PSMA5, Proteasome subunit alpha type in Sus scrofa

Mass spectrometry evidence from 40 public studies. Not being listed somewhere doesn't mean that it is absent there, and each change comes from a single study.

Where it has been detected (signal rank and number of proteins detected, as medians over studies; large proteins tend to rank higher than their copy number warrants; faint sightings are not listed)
- pancreatic ductal organoids | no. 290 of 8300 (1 study)
- fermented sausage (Sus scrofa with Lactococcus lactis) | no. 180 of 1900 (1 study)
- peripheral blood mononuclear cells | no. 320 of 2800 (1 study)
- endometrium | no. 450 of 5100 (1 study)
- IPEC-J2 cells (Sus scrofa with Salmonella enterica) | no. 300 of 2100 (1 study)
- IPEC-J2 cells | no. 320 of 2000 (1 study)
- left atrium | no. 520 of 5200 (1 study)
- right atrium | no. 520 of 5200 (1 study)
- distal colon | no. 420 of 3200 (1 study)
- left ventricle | no. 560 of 5000 (1 study)
- longissimus dorsi muscle | no. 570 of 5100 (1 study)
- lung lower lobe | no. 460 of 3200 (1 study)
- sperm | no. 340 of 1700 (1 study)
- right ventricle | no. 590 of 5000 (1 study)
- pancreas | no. 680 of 6500 (2 studies, 500 to 860)
- jejunum | no. 310 of 1300 (1 study)
- jejunum (Sus scrofa domesticus with Porcine epidemic diarrhea virus) | no. 310 of 1300 (1 study)
- lung upper lobe | no. 520 of 2900 (1 study)
- sperm | no. 380 of 1500 (2 studies, 250 to 500)
- airway leukocytes | no. 480 of 2400 (1 study)
- duodenum | no. 590 of 3500 (1 study)
- lung | no. 520 of 2800 (2 studies, 240 to 810)
- ileum | no. 590 of 3300 (1 study)
- lung | no. 690 of 4200 (2 studies, 420 to 960)
- skeletal muscle | no. 460 of 1900 (2 studies, 450 to 480)
- cecum | no. 640 of 3500 (1 study)
- proximal colon | no. 640 of 3500 (1 study)
- jejunum | no. 650 of 3500 (1 study)
- cerebral cortex | no. 760 of 4600 (1 study)
- caudate nucleus | no. 810 of 5100 (1 study)
- pituitary gland | no. 940 of 6400 (1 study)
- liver | no. 760 of 3700 (2 studies, 660 to 860)
- kidney | no. 750 of 3300 (1 study)
- heart left ventricle | no. 640 of 2400 (2 studies, 630 to 660)
- articular cartilage | no. 300 of 520 (1 study)
- artery | no. 610 of 2100 (1 study)
- blood plasma | no. 430 of 1000 (1 study)
- breast | no. 740 of 2200 (1 study)
- small intestine submucosa | no. 580 of 1300 (1 study)
- granulosa cells | no. 1100 of 3700 (2 studies, 700 to 1500)
- anterior pituitary cells | no. 1600 of 6400 (1 study)
- glomerulus | no. 850 of 1400 (1 study)
- vocal fold | no. 920 of 1600 (1 study)
- heart | no. 1300 of 2400 (1 study)
- stomach pylorus | no. 1500 of 3000 (1 study)
- stomach fundus | no. 1600 of 2400 (1 study)

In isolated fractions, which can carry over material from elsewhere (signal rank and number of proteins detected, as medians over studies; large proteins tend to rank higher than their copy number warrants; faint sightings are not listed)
- liver, microsomes | no. 140 of 1600 (1 study)
- seminal plasma, extracellular vesicles | no. 160 of 1800 (1 study)
- blood plasma, depleted of abundant proteins | no. 300 of 1100 (1 study)
- liver, microsomes | no. 450 of 1800 (1 study)
- artery, decellularized extracellular matrix | no. 640 of 2400 (1 study)

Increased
- 6 months vs 0 months old, large-body Lijiang pigs, in longissimus dorsi muscle of large-body Lijiang pigs: 1.7× (n=3)
- 6 months vs 0 months old, small-body Lijiang pigs, in longissimus dorsi muscle of small-body Lijiang pigs: 1.8× (n=3)